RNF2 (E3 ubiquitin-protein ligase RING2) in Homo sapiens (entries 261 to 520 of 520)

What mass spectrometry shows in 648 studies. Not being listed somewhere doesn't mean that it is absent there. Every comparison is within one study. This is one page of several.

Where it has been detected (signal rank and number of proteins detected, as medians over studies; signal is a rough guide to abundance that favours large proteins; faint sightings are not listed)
- NCI-H1975 cells  no. 3700 of 7900 (1 study)
- A549 cells (Homo sapiens with Influenza A virus)  no. 3500 of 7100 (4 studies, 2800 to 4500)
- GP2d cells  no. 3300 of 6200 (1 study)
- U1 cells (Homo sapiens with Human immunodeficiency virus 1)  no. 3300 of 6400 (1 study)
- KBM-7 cells  no. 3600 of 7500 (1 study)
- iPSC-derived cardiomyocyte differentiation culture  no. 2800 of 4400 (1 study)
- naive pluripotent stem cells  no. 2700 of 4300 (1 study)
- RPTEC/TERT1 cells  no. 2600 of 4000 (1 study)
- Capan-2 cells  no. 2500 of 3700 (2 studies, 1700 to 3400)
- NCI-H292 cells  no. 3300 of 6000 (1 study)
- SIG-M5 cells  no. 3300 of 5800 (1 study)
- cortical organoids  no. 3200 of 5400 (2 studies, 3000 to 3300)
- iPSC-derived neuronal cells  no. 3800 of 7600 (1 study)
- melanoma  no. 3700 of 7400 (2 studies, 2800 to 4600)
- SEM cells  no. 3900 of 8100 (1 study)
- kidney endothelial cells  no. 4000 of 8500 (1 study)
- H1299 cells  no. 3300 of 5900 (2 studies, 2600 to 4000)
- Huh7 cells (Homo sapiens with SARS coronavirus)  no. 3500 of 6500 (1 study)
- MEG-01 cells  no. 3700 of 7300 (2 studies, 3500 to 3900)
- OCI-AML3 cells  no. 2800 of 4100 (3 studies, 1600 to 3200)
- blood neutrophils  no. 2800 of 4000 (1 study)
- BT-474 cells  no. 3700 of 7300 (2 studies, 3000 to 4400)
- LS174T cells  no. 3000 of 4700 (2 studies, 2100 to 3900)
- GAMG cells  no. 3800 of 7400 (1 study)
- SNU-423 cells  no. 3600 of 6600 (1 study)
- SW480 cells  no. 3700 of 6900 (7 studies, 2200 to 5500)
- PLB-985 cells  no. 3400 of 5900 (1 study)
- mesenchymal stem cells  no. 3800 of 7500 (1 study)
- umbilical vein endothelial cells  no. 3600 of 6500 (1 study)
- MM.1S cells  no. 3700 of 6800 (5 studies, 2800 to 4200)
- lung endothelial cells  no. 4100 of 8500 (1 study)
- LNCaP AI cells  no. 3700 of 6700 (1 study)
- skin fibroblasts  no. 3200 of 5100 (4 studies, 2300 to 4700)
- N/TERT keratinocytes  no. 3100 of 4700 (1 study)
- MIA PaCa-2 cells  no. 3700 of 6500 (6 studies, 3000 to 4700)
- A549 cells (Homo sapiens with Severe acute respiratory syndrome coronavirus 2)  no. 3400 of 5500 (2 studies, 2200 to 4600)
- colorectal cancer organoids  no. 3700 of 6300 (2 studies, 3200 to 4100)
- HFF-1 cells  no. 3900 of 7200 (2 studies, 3300 to 4600)
- HFF-1 cells (Homo sapiens with Human betaherpesvirus 5)  no. 3300 of 5100 (1 study)
- PL-21 cells  no. 3500 of 5700 (1 study)
- liver endothelial cells  no. 4300 of 8400 (1 study)
- iPSC-derived midbrain dopaminergic neurons  no. 3800 of 6800 (2 studies, 3800 to 3900)
- MOLT-4 cells  no. 3600 of 6100 (1 study)
- prostate cancer organoids  no. 3900 of 7100 (1 study)
- T47D cells  no. 3400 of 5300 (2 studies, 2800 to 4100)
- HaCaT cells  no. 4500 of 9000 (2 studies, 4200 to 4700)
- cardiac endothelial cells  no. 4300 of 8400 (1 study)
- HT-1080 cells  no. 4400 of 8500 (2 studies, 4100 to 4600)
- HL-60 cells  no. 3500 of 5500 (4 studies, 2200 to 3600)
- HEL cells  no. 3500 of 5500 (1 study)
- U-87 MG cells  no. 4200 of 7900 (2 studies, 3500 to 5000)
- Caco-2 cells (Homo sapiens with Severe acute respiratory syndrome coronavirus 2)  no. 3300 of 4900 (1 study)
- CD4+CCR6- T cells  no. 3400 of 5000 (1 study)
- iPSC-derived retinal pigment epithelium  no. 4200 of 7600 (1 study)
- Panc 10.05 cells  no. 3500 of 5500 (1 study)
- T cells  no. 3400 of 5100 (1 study)
- MFM223 and MDA-MB-231 cells  no. 4000 of 6900 (1 study)
- peripheral blood mononuclear cells  no. 3900 of 6600 (1 study)
- ARPE-19 cells  no. 3900 of 6600 (2 studies, 3300 to 4600)
- SD-1 cells  no. 3700 of 5700 (1 study)
- AMO-1 cells  no. 3500 of 5300 (1 study)
- CD8+ CAR-T cells  no. 3900 of 6400 (1 study)
- pancreatic tumor  no. 4300 of 7600 (1 study)
- A549 cells (Homo sapiens with Influenza B virus)  no. 3600 of 5300 (1 study)
- colon organoids  no. 4200 of 7500 (1 study)
- fibroblasts (Homo sapiens with human cytomegalovirus)  no. 4000 of 6600 (1 study)
- HPNE cells  no. 3400 of 4900 (1 study)
- blood outgrowth endothelial cells  no. 4500 of 8300 (1 study)
- pancreas  no. 3900 of 6300 (2 studies, 3800 to 4000)
- microglia  no. 4200 of 7200 (1 study)
- brain microvascular endothelial cells  no. 4000 of 6500 (2 studies, 3500 to 4600)
- iPSC-derived astrocytes  no. 4100 of 6900 (3 studies, 3500 to 4300)
- Ewing sarcoma cells  no. 4300 of 7300 (1 study)
- iPSC-derived macrophages  no. 4800 of 9100 (1 study)
- H441 cells  no. 4400 of 7700 (2 studies, 4400 to 4500)
- SUM159PT cells  no. 4000 of 6400 (1 study)
- LX-2 cells  no. 4300 of 7300 (2 studies, 4100 to 4500)
- midbrain organoids  no. 4000 of 6300 (1 study)
- articular chondrocytes  no. 4300 of 7200 (1 study)
- dermal fibroblasts  no. 3900 of 5900 (1 study)
- tumor pericytes  no. 3800 of 5600 (1 study)
- OVCAR-8 cells  no. 4000 of 6000 (1 study)
- A549-hACE2 cells (Homo sapiens with Severe acute respiratory syndrome coronavirus 2)  no. 4200 of 6700 (1 study)
- A549-hACE2 cells  no. 4200 of 6700 (1 study)
- breast  no. 3900 of 5900 (1 study)
- endothelial colony forming cells  no. 4700 of 8300 (1 study)
- lung  no. 5100 of 9800 (2 studies, 4700 to 5600)
- cervical squamous cell carcinoma cells  no. 4100 of 6300 (1 study)
- SW1463 cells  no. 4800 of 8600 (1 study)
- colorectal tumor  no. 4700 of 8000 (2 studies, 2600 to 6700)
- NCI-H2030 cells  no. 4100 of 6200 (1 study)
- TEX cells  no. 4300 of 6800 (1 study)
- iPSC-derived endothelial cells  no. 4300 of 6700 (1 study)
- MCF7 and T47D cells  no. 4600 of 7400 (1 study)
- BT-20 cells  no. 4800 of 8100 (1 study)
- LS1034 cells  no. 4700 of 7900 (1 study)
- kidney  no. 4300 of 6400 (1 study)
- Calu-3 cells  no. 4600 of 7400 (1 study)
- RCC4 cells  no. 4300 of 6300 (1 study)
- AsPC-1 cells  no. 4400 of 6700 (1 study)
- glioblastoma cells  no. 4600 of 7200 (3 studies, 2500 to 6400)
- A549 cells (Homo sapiens with Simian adenovirus Y25 with Severe acute respiratory syndrome coronavirus 2)  no. 4400 of 6400 (1 study)
- fibroblasts (Homo sapiens with Human betaherpesvirus 5)  no. 4600 of 6900 (1 study)
- giant cell tumor of bone cells  no. 4700 of 7000 (1 study)
- cholangiocytes  no. 4800 of 7500 (1 study)
- iPSC-derived microglia  no. 4600 of 6700 (2 studies, 4500 to 4800)
- mammary xenograft tumor (Homo sapiens with Mus musculus)  no. 5100 of 8100 (1 study)
- A-498 cells  no. 5000 of 7400 (1 study)
- ovarian tumor  no. 5300 of 8100 (2 studies, 5100 to 5500)
- Calu-3 cells (Homo sapiens with Severe acute respiratory syndrome coronavirus 2)  no. 5000 of 7400 (2 studies, 5000 to 5100)
- iPSC-derived astrocytes (Homo sapiens with JC polyomavirus)  no. 5200 of 7600 (1 study)
- head and neck squamous cell carcinoma tumor  no. 6000 of 9200 (1 study)
- cultured cancer cells  no. 5800 of 8300 (1 study)

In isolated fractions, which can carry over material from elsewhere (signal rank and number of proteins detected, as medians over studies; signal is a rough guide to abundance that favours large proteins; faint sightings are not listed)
- HEK293F cells, nucleus  no. 460 of 5100 (1 study)
- HEK293 cells, Sarkosyl-soluble fraction  no. 540 of 3300 (1 study)
- U2OS cells, chromatin  no. 640 of 3600 (2 studies, 540 to 750)
- HEK293 cells, chromatin  no. 770 of 4500 (1 study)
- KBM-7 cells, chromatin  no. 700 of 3200 (1 study)
- HCT116 cells, nucleus  no. 610 of 2300 (1 study)
- HEK293 cells, nucleoplasm  no. 820 of 3400 (1 study)
- naive pluripotent stem cells, chromatin  no. 1400 of 5600 (1 study)

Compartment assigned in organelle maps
- nucleus  NCI-H1975 cells, U2OS cells, HEK293 cells, SGBS preadipocytes, iNeurons
- high-density nucleosol, including ribosome  HCC827 cells, MCF7 cells, NCI-H322 cells, U251 cells

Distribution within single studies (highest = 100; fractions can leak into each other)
- autonomic ganglia cancer cell lines 100, bone cancer cell lines 96, endometrium cancer cell lines 87, urinary tract cancer cells 72, down to pleura cancer cell lines 25
- HCC1569 cells 100, LCC2 cells 78, BT-549 cells 75, HCC1187 cells 70, down to HCC1937 cells 40
- CAL-51 cells 100, MDA-MB-157 cells 91, BT-20 cells 83, T47D cells 74, down to HCC1419 cells 54
- HCC1599 cells 100, BT-549 cells 69, SUM185PE cells 65, MDA-MB-231 cells 53, down to MDA-MB-453 cells 41
- embryoid bodies 100, induced pluripotent stem cells 56, foreskin fibroblasts 23
- HT-29 cells 100, induced pluripotent stem cells 89, RKO cells 46
- MM6 cells 100, KG-1a cells 95, HEL92.1.7 cells 93, ME-1 cells 86, down to SD-1 cells 37
- KYSE-270 cells 100, TT cells 67, SU.86.86 cells 51, COR-L24 cells 41
- induced pluripotent stem cells 100, iPSC-derived endothelial cells 20, HUVEC 12
- HEK293T cells 100, SK-N-AS cells 79, Jurkat cells 58, CAL-33 cells 37
- HEK293T cells 100, HCT116 cells 61, U2OS cells 61, RPE1 cells 30
- HLF cells 100, HLE cells 96, HuH-6 cells 82, HepG2 cells 73, down to SNU-387 cells 48
- Jurkat cells 100, LPS141 cells 91, K562 cells 71, SK-MEL-2 cells 71, down to NCI-H1975 cells 34
- HLF cells 100, HLE cells 96, Huh-6 cells 83, HepG2 cells 73, down to SNU-387 cells 48
- GIN8 cells 100, GIN31 cells 59, GIN28 cells 49, astrocytes 31
- fractions of neural stem cells: nucleus 100, whole 22, cytosol 15
- fractions of HEK293T cells: whole 100, microsomes 84, REEP5-positive ER membrane vesicles 56

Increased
- human 22Rv1 prostate cancer cells vs human RWPE-1 benign prostate epithelial cells | 22Rv1 prostate cancer cells vs benign RWPE-1 cells, both in MEM | 2.4x (n=3)
- human A549 lung carcinoma cells | PRDX6 knockdown vs control siRNA | 3.7x (n=3)
- primary human brain astrocytes cultured from healthy cortical tissue | HIV-1 and SARS-CoV-2 co-infection vs mock | 1.5x (n=3)
- human cerebral organoids derived from stem cells | day 25 vs day 0 of differentiation | 1.5x (n=4)
- embryoid bodies differentiated from human hi12 iPSCs vs human hi12 induced pluripotent stem cells | embryoid bodies vs iPSCs | 1.8x (n=3)
- laser-microdissected epithelial cells from human fallopian tube lesions and high-grade serous carcinoma | invasive carcinoma vs FOXJ1-negative epithelium | 1.7x (n=6)
- crude chromatin fraction of human HEK293 cells | heat shock vs control | 1.7x (n=3)
- human HFF-1 foreskin fibroblasts | HCMV infection (72 h) vs mock, in wild-type cells | 1.6x (n=4)
- H9 human embryonic stem cells differentiating into induced neurons by NGN2 induction | day 1 vs day 0 of neuronal differentiation | 1.3x (n=2)
- human induced pluripotent stem cells 201B7 vs human dermal fibroblasts HDF1388 in culture | iPSC 201B7 vs parental dermal fibroblasts | 4.3x (n=3)
- human KGN granulosa tumor cells | PUM2 siRNA vs non-targeting siRNA | 2.1x (n=3)
- formalin-fixed paraffin-embedded liver tissue from patients with hepatocellular carcinoma | lymphocyte-rich hepatocellular carcinoma vs adjacent normal tissue | 1.7x (n=13)
- human LNCaP prostate cancer cells vs human RWPE-1 benign prostate epithelial cells | LNCaP prostate cancer cells vs benign RWPE-1 cells, both in MEM | 1.9x (n=3)
- early-stage non-small cell lung cancer tumours | large cell neuroendocrine carcinoma vs adenocarcinoma | 1.5x (n=10)
- human induced pluripotent stem cell-derived retinal pigment epithelium monolayers | 48 h after enzymatic dissociation vs undissociated monolayer | 1.4x (n=3)
- human pluripotent stem cells differentiating into cerebral organoids | 4 days vs 0 min of differentiation | 1.4x (n=4)
- human pluripotent stem cells differentiating into cerebral organoids | 8 days vs 0 min of differentiation | 1.3x (n=4)

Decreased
- human 1BR3-hTERT immortalized fibroblasts | 6 Gy irradiation (48 h) vs untreated, in PBRM1 knockout cells | 1.7x (n=2)
- human 22Rv1 prostate cancer cells | PeS-9 (4 µM, 48 h) vs DMSO vehicle | 1.8x (n=3)
- human A549 lung adenocarcinoma cells | bleomycin (60 ug/mL, 72 h) vs DMSO control | 1.6x (n=5)
- primary B cells isolated from human peripheral blood and cultured | EBV infection (7 days) vs uninfected | 1.4x (n=3)
- primary B cells isolated from human peripheral blood and cultured | EBV infection (14 days) vs uninfected | 1.7x (n=3)
- primary B cells isolated from human peripheral blood and cultured | EBV infection (28 days) vs uninfected | 1.8x (n=3)
- human Calu-3 cells | SARS-CoV-2 infection (24 h) vs mock | 1.3x (n=3)
- 10-week cortical organoids differentiated from human induced pluripotent stem cells vs human induced pluripotent stem cells (UCLiOO017-A-1 line) | cortical organoids (IDMA medium) vs undifferentiated iPSCs | 1.9x (n=3)
- 10-week cortical organoids differentiated from human induced pluripotent stem cells vs human induced pluripotent stem cells (UCLiOO017-A-1 line) | cortical organoids (BrainPhys medium) vs undifferentiated iPSCs | 4.6x (n=3)
- embryoid bodies differentiated from human HS980 embryonic stem cells vs human HS980 embryonic stem cells | embryoid body differentiation vs undifferentiated stem cells | 1.3x (n=3)
- FACS-sorted erythroid cells from in vitro differentiation of human CD34+ hematopoietic stem and progenitor cells | orthochromatic stage vs polychromatophilic stage | 1.6x (n=4)
- urea-soluble insoluble fraction of human HEK293 cells transfected with huntingtin exon 1 constructs | Httex1 72Q vs Httex1 16Q | 2.1x (n=3)
- human HepG2 cells | simvastatin (25 µM, 48 h) vs vehicle control | quantified only in control (n=3, technical repeats)
- human HFFF-TERT fibroblasts | vaccinia virus 12 h vs 18 h mock | 1.4x (n=3)
- human HFFF-TERT telomerase-immortalised foreskin fibroblasts | MVA infection with cytosine arabinoside (18 h) vs mock-infected | 1.5x (n=2)
- proliferative early-passage human IMR90 lung fibroblasts | Inflachromene (5 days) vs untreated | 2x (n=3)
- induced hepatocytes differentiated from human iPSCs in culture vs human induced pluripotent stem cells | induced hepatocytes vs iPSCs, both control | 2.1x (n=5)
- H9 human embryonic stem cells differentiating into induced neurons by NGN2 induction | day 8 vs day 0 of neuronal differentiation | 1.7x (n=2)
- H9 human embryonic stem cells differentiating into induced neurons by NGN2 induction | day 10 vs day 0 of neuronal differentiation | 2.3x (n=2)
- day-12 induced neurons derived from human H9 embryonic stem cells | ATG12 knockout vs wild type | 1.4x (n=3)
- day-12 induced neurons derived from human H9 embryonic stem cells | Torin vs untreated, in quintuple ER-phagy receptor knockout | 2.1x (n=3)
- human iPSC-derived NGN2-induced glial-free excitatory neurons (igNeurons) differentiated from iPSCs | 9 days of differentiation vs undifferentiated iPSCs | 2.1x (n=3)
- human iPSC-derived NGN2-induced glial-free excitatory neurons (igNeurons) differentiated from iPSCs | day 40 neurons vs undifferentiated iPSCs | 6.6x (n=3)
- human iPSC-derived cells carrying doxycycline-inducible NGN2, cultured feeder-free | day 7 of neuronal induction vs undifferentiated iPSCs | 2x (n=3)
- human iPSC-derived cells carrying doxycycline-inducible NGN2, cultured feeder-free | day 14 of neuronal induction vs undifferentiated iPSCs | 2.5x (n=3)
- human iPSC-derived cardiomyocytes | day 60 vs day 5 of maturation, cTnC D65A mutant | 4.5x (n=3)
- human iPSC-derived endothelial cells vs human induced pluripotent stem cells | iPSC-derived endothelial cells (day 21) vs undifferentiated iPSCs | 4.8x (n=3)
- human induced pluripotent stem cells differentiated into keratinocytes in culture | day 17 of differentiation vs day 0 | 2.7x (n=5)
- human KOLF2.1J iPSCs differentiated into neurons in culture | day 10 of neuronal differentiation vs undifferentiated iPSCs | 1.7x (n=5)
- human KOLF2.1J iPSCs differentiated into neurons in culture | day 14 of neuronal differentiation vs undifferentiated iPSCs | 2.1x (n=5)
- human KOLF2.1J iPSCs differentiated into neurons in culture | day 21 of neuronal differentiation vs undifferentiated iPSCs | 2.5x (n=5)
- human KOLF2.1J iPSCs differentiated into neurons in culture | day 28 of neuronal differentiation vs undifferentiated iPSCs | 2.9x (n=5)
- human Ff-I01 iPSCs differentiated into hepatocyte-like cells in 2D culture | day 11 of differentiation vs day 0 iPSCs | 1.6x (n=3)
- human Ff-I01 iPSCs differentiated into hepatocyte-like cells in 2D culture | day 13 of differentiation vs day 0 iPSCs | 2.6x (n=3)
- human Ff-I01 iPSCs differentiated into hepatocyte-like cells in 2D culture | day 17 of differentiation vs day 0 iPSCs | 3.8x (n=2)
- human Ff-I01 iPSCs differentiated into hepatocyte-like cells in 2D culture | day 21 of differentiation vs day 0 iPSCs | 4.9x (n=3)
- human K562 chronic myeloid leukemia cells and their imatinib-resistant derivative ImR | imatinib-resistant ImR vs parental K562, both drug-free | 1.3x (n=4)
- immortalized human KM155C25 skeletal muscle satellite cells | differentiation day 4 (96 h) vs proliferating myoblasts (day -1) | 1.3x (n=3)
- human MCF7 breast cancer cells | tamoxifen-resistant (TAMR) cells with 4-hydroxytamoxifen vs parental cells in normal medium | 2x (n=3)
- human MDA-MB-231 breast cancer cells | palbociclib (7 days) vs DMSO, in serum-containing medium | 2.3x (n=2)
- human MDA-MB-231 breast cancer cells | palbociclib (7 days) vs DMSO, serum-free medium for the last 24 h | 1.8x (n=3)
- human MDA-MB-231 triple-negative breast cancer cells | radioresistant vs parental (radiosensitive) | 1.9x (n=3)
- human MO3.13 oligodendroglial cell line | PMA (96 h) vs untreated | 1.6x (n=3)
- human NCI-H929 multiple myeloma cells | KANSL2 overexpression vs empty-vector control | 1.4x (n=4)
- pancreatic cells differentiated in vitro from human embryonic stem cell line HUES8 | day 59 duct-like organoids vs day 13 pancreatic progenitors | 1.8x (n=3)
- human RPE1 cells arrested in G1 with palbociclib | palbociclib 6 days vs 2 days | 1.5x (n=3)
- human RPE1 cells arrested in G1 with palbociclib | palbociclib alone (enlarged) vs palbociclib plus Torin1 for 6 days | 1.5x (n=3)
- human RPE1 cells arrested in G1 with palbociclib | enlarged cells vs contact-inhibited cells, both in palbociclib for 6 days | 1.5x (n=3)
- PMA-differentiated human THP-1 macrophages vs human THP-1 cells | PMA-differentiated M0 macrophages vs undifferentiated THP-1 monocytes | 1.7x (n=3)

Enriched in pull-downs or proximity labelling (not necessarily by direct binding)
- anti-GFP pull-downs from human 293 cells | GFP-USP11(C318S) pull-down vs GFP alone | quantified only in USP11 C318S (n=3)
- RIME pull-downs from human 42D enzalutamide-resistant prostate cancer cells | ARNTL pull-down vs IgG, enzalutamide-resistant 42D cells | quantified only in ARNTL 42D (n=4)
- nuclear extract pull-downs from human diffuse midline glioma cells | CBX2 pull-down vs parental control | 120x (n=3)
- nuclear extract pull-downs from human diffuse midline glioma cells | CBX4 pull-down vs parental control | 6.9x (n=3)
- anti-EZH2 pull-downs from human DIPG007 diffuse midline glioma cells vs anti-IgG control pull-downs from human DIPG007 diffuse midline glioma cells | EZH2 pull-down vs IgG control | quantified only in EZH2 IP (n=3)
- anti-RING1B pull-downs from human fibroblasts vs anti-IgG pull-downs from human fibroblasts | RING1B pull-down vs IgG control, cycling cells | 42000x (n=3)
- anti-RING1B pull-downs from human fibroblasts vs anti-IgG pull-downs from human fibroblasts | RING1B pull-down vs IgG control, quiescent cells | 23000x (n=3)
- streptavidin pull-downs of biotinylated proteins from human HAP1 cells | TurboID-PARP7 pull-down vs parental cells without TurboID | 7.7x (n=3)
- anti-FLAG pull-downs from human HAP1 cells | HDAC1-FLAG pull-down vs control pull-down | 5x (n=3)
- anti-HA pull-downs from formaldehyde-crosslinked human HAP1 cells | SRBD1-HA pull-down vs parental cells without HA tag | 3.1x (n=4)
- streptavidin pull-downs of biotinylated proteins from human HEK293 cells expressing BioID2 fusions | nsp1-BioID2 pull-down vs BioID2-HA control pull-down | 3.9x (n=2)
- anti-HA pull-downs from human HEK293 cells | P44L HA-N-MYC pull-down vs control pull-down | quantified only in P44L N-MYC (n=2)
- anti-Strep pull-downs from human HEK293 Flp-In T-REx cells inducibly expressing SH-tagged bait | SH-SZT2 pull-down (starved) vs SH-GFP pull-down | 8.5x (n=6)
- streptavidin pull-downs from human HEK293 cells | EHMT2-BirA*Flag pull-down vs BirA*Flag alone | 4.2x (n=3)
- GFP-Trap pull-downs from nuclear-enriched extracts of human HEK293 Flp-In T-REx cells | eGFP-FAN1 pull-down vs parental cells without GFP-FAN1 | 4.1x (n=4)
- probe-labelling pull-downs from human HEK293 MSR cells | 10 uM Rabazi probe vs 10 uM rabeprazole without azide | 9x (n=3)
- human HEK293T cells, nucleus proximity-labeling samples | BmTyr with Cu labeling vs untransfected | quantified only in BmTyr Cu (n=3)
- streptavidin pull-downs of biotinylated proteins from human HEK293T cells | N-terminal BirA-PAX3-FOXO1 proximity labelling vs BirA alone | 7.8x (n=4)
- streptavidin pull-downs of biotinylated proteins from human HEK293T cells | C-terminal BirA-PAX3-FOXO1 proximity labelling vs BirA alone | 10x (n=4)
- anti-GFP chromatin pull-downs from human HEK293T cells with doxycycline-induced GFP-tagged protein | ZBTB11-GFP pull-down vs GFP alone | quantified only in ZBTB11-GFP (n=2)
- anti-GFP chromatin pull-downs from human HEK293T cells with doxycycline-induced GFP-tagged protein | ZBTB7A-GFP pull-down vs GFP alone | quantified only in ZBTB7A-GFP (n=2)
- streptavidin pull-downs from human HEK293T cells expressing TurboID, treated with biotin | TurboID-FOXQ1 pull-down vs TurboID alone | 4.3x (n=4)
- anti-FLAG pull-downs from human HEK293T cells transfected with FLAG-tagged YARS1 vs anti-FLAG pull-downs from human HEK293T cells transfected with FLAG tag only | FLAG-YARS1 pull-down vs FLAG tag alone | quantified only in FLAG-YARS1 (n=3)
- streptavidin pull-downs of biotinylated proteins from human HEK293T cells expressing miniTurbo fusions | ZNF746 miniTurbo pull-down (DMSO) vs NLS-miniTurbo control | 3x (n=3)
- anti-GFP pull-downs from human HEK293T cells transfected with GFP constructs | BBS6-GFP pull-down vs GFP alone | quantified only in BBS6 bait (n=4)
- anti-GFP pull-downs from human K562 cells | GFP-USP7 pull-down vs GFP alone | quantified only in GFP-USP7 (n=3)
- RIME pull-downs from human LNCaP prostate cancer cells | ARNTL pull-down vs IgG, cells in FBS | quantified only in ARNTL FBS (n=4)
- RIME pull-downs from human MCF-7 cells | TRIM24 pull-down vs IgG | quantified only in MCF-7 TRIM24 (n=4)
- anti-IgG, anti-CXXC1 and anti-SETD1 immunoprecipitations from human multiple myeloma cells | CXXC1 pull-down vs IgG control | 4.1x (n=4)
- neutravidin pull-downs of biotinylated proteins from human NB4 cells expressing BirA ligase | C/EBPα p42-BirA vs BirA alone | 3.2x (n=8)
- neutravidin pull-downs of biotinylated proteins from human NB4 cells expressing BirA ligase | C/EBPα p30-BirA vs BirA alone | 2.8x (n=4)
- human NCI-H69 small cell lung cancer cells | EZH2 ProtA-TurboID vs IgG control, after DMSO | 2.7x (n=3)
- RIME pull-downs from human OCI-Ly7 lymphoma cells | anti-PCGF6 pull-down vs rabbit IgG, DMSO-treated cells | quantified only in PCGF6 DMSO (n=4)
- anti-BCOR and control IgG immunoprecipitates from low-passage human retinoblastoma cell lines | BCOR pull-down vs IgG control | quantified only in BCOR pulldown (n=3)
- streptavidin pull-downs of biotinylated proteins from human RKO cells expressing TurboID-TRIM52 vs streptavidin pull-downs of biotinylated proteins from human RKO cells expressing TurboID-EGFP | TurboID-TRIM52 pull-down vs TurboID-EGFP pull-down, both untreated | 3x (n=3)

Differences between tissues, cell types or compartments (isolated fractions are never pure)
- Homo sapiens CD4+ T cells | nucleus vs cytosol, resting cells | 4.6x higher (n=3)
- Homo sapiens cultured cells | nucleus vs cytoplasm in mock-infected cells | 40x higher (n=4)
- Homo sapiens | fibroblasts vs iPSCs | 2.4x lower (n=3)
- Homo sapiens | foreskin fibroblasts vs H9 embryonic stem cells | 1.5x lower (n=3)
- Homo sapiens | foreskin fibroblasts vs HS980 embryonic stem cells | 1.7x lower (n=3)
- Homo sapiens foreskin fibroblasts | nuclear vs cytoplasmic fraction, mock-infected | 6x higher (n=3)
- Homo sapiens HEK293F cells | nuclear fraction vs cytoplasmic fraction | 17x higher (n=4)
- Homo sapiens | Huh-7 Lunet hepatoma cells vs HEK293 cells | 3.1x lower (n=4)
- Homo sapiens | HUVECs vs iPSCs | 8x lower (n=3)
- Homo sapiens iPSC-derived cortical neurons | neurites vs somata, wild-type ZNF804A | 2.6x lower (n=5)
- human neural stem cells | nucleus vs whole cell input | 4.2x higher (n=4)
- human neural stem cells | nucleus vs cytosol | 6.4x higher (n=4)
- Homo sapiens | RKO cells vs iPSCs | 1.9x lower (n=3)

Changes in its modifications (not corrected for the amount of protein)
- S143 phosphorylation (Q99496): human OVCAR5 ovarian cancer cells | cisplatin for 24 h vs untreated, V5-CT45 cells | 2.8x lower (n=4)
- S143 phosphorylation (Q99496): human pluripotent stem cells differentiating into cerebral organoids | 4 days vs 0 min of differentiation | 1.6x higher (n=4)
- S143 phosphorylation (Q99496): human U937 cells (control clones) | TNF (3 h) vs DMSO vehicle | 4.1x higher (n=7)
- S143 phosphorylation (Q99496): human U937 cells (control clones) | TNF plus Smac mimetic plus IDN-6556 vs TNF plus Smac mimetic (3 h) | 7x lower (n=7)
- S2 phosphorylation (Q99496): human pancreatic ductal adenocarcinoma cells | copanlisib plus subasumstat (24 h) vs vehicle control (24 h) | 1.7x lower (n=3)
- S99 phosphorylation (Q99496): human SU-DHL-4 cells | additional 10% serum (10 min) vs untreated | 12x lower (n=4)